Escherichia coli Enterobactin biosynthesis protein YbdZ (ybdZ) [P18393]

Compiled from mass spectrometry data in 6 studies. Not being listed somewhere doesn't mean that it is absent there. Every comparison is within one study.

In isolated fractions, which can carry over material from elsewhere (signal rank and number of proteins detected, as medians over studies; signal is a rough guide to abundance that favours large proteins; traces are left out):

• cultured cells, insoluble fraction  #250 of 2200 (1 study)
• cultured cells, soluble fraction  #500 of 2100 (1 study)

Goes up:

• fur deletion vs wild type, anaerobic growth — uropathogenic Escherichia coli CFT073 cells grown in MOPS glucose minimal medium — 51× (n=3)
• fur ryhB double deletion vs wild type, anaerobic growth — uropathogenic Escherichia coli CFT073 cells grown in MOPS glucose minimal medium — 25× (n=3)
• fur deletion vs wild type, aerobic growth — Escherichia coli K-12 MG1655 cells grown in MOPS glucose minimal medium — 43× (n=3)
• fur ryhB double deletion vs wild type, aerobic growth — Escherichia coli K-12 MG1655 cells grown in MOPS glucose minimal medium — 57× (n=3)
• 2,2'-dipyridyl (iron chelation) vs no chelator, in tusA deletion — Escherichia coli BW25113 cells grown anaerobically in LB with nitrate — quantified only in ΔtusA + dipyridyl (n=3)

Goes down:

• editing-deficient IleRS vs wild-type IleRS, both with clpB deletion and valine added — Escherichia coli K-12 cells — 6.4× (n=4)
• valine added vs no addition, editing-deficient IleRS with clpB deletion — Escherichia coli K-12 cells — 5.6× (n=4)
• norvaline added vs no addition, editing-deficient IleRS — Escherichia coli K-12 cells — 6.8× (n=4)
• nitroxoline-resistant mutant M1 vs wild type — Escherichia coli ATCC 25922 grown to early stationary phase in Mueller-Hinton broth — 3.6× (n=4)
• nitroxoline-resistant mutant M7 vs wild type — Escherichia coli ATCC 25922 grown to early stationary phase in Mueller-Hinton broth — 4.1× (n=4)
• nitroxoline-resistant mutant M10 vs wild type — Escherichia coli ATCC 25922 grown to early stationary phase in Mueller-Hinton broth — 3.3× (n=4)
• corramycin (0.125x MIC) vs DMSO — Escherichia coli ATCC 25922 cells grown in LB to early stationary phase — quantified only in DMSO control (n=4)